== LUZP1 (Leucine zipper protein 1) in Gallus gallus [R4GHN9] ==

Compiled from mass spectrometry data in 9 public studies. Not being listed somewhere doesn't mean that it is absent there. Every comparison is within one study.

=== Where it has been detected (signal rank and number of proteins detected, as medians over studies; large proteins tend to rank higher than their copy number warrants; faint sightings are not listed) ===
* bursa of Fabricius (Gallus gallus with Reticuloendotheliosis virus) [rank 1200 of 5600 (1 study)]
* DT40 cells [rank 1600 of 5100 (2 studies, 1200 to 2000)]
* embryonic fibroblasts [rank 1100 of 2300 (1 study)]
* chondrogenic micromass culture [rank 2400 of 5900 (1 study)]
* midbrain [rank 3900 of 5800 (1 study)]
* brain [rank 4200 of 6300 (1 study)]

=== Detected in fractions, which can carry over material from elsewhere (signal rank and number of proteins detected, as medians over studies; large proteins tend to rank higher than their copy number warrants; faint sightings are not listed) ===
* DT40 cells, chromatin [rank 1300 of 5700 (1 study)]

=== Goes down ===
* day 6 vs day 1 of chondrogenic culture — chondrogenic micromass cultures from chicken embryonic limb bud chondroprogenitor cells — 4.7× (n=3)

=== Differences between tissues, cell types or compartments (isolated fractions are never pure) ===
* migrasomes (collagen) vs cell body — Gallus gallus embryo cells — 1.4× lower (n=3)
* migrasomes (trypsin) vs cell body — Gallus gallus embryo cells — 1.5× lower (n=2)

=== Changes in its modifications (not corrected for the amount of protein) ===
* S653 phosphorylation (R4GHN9): 4 h incubation at 37.8 °C vs diapause — chicken embryos (blastoderm) — 2.3× higher (n=3)
* S924 phosphorylation (R4GHN9): cold storage at 16 °C for 1 day vs fresh — chicken embryos (blastoderm) — 1.5× lower (n=3)
* S924 phosphorylation (R4GHN9): diapause (cold storage at 16 °C for about a week) vs fresh — chicken embryos (blastoderm) — 1.4× lower (n=3)
* S924 phosphorylation (R4GHN9): 4 h incubation at 37.8 °C vs diapause — chicken embryos (blastoderm) — 1.3× higher (n=3)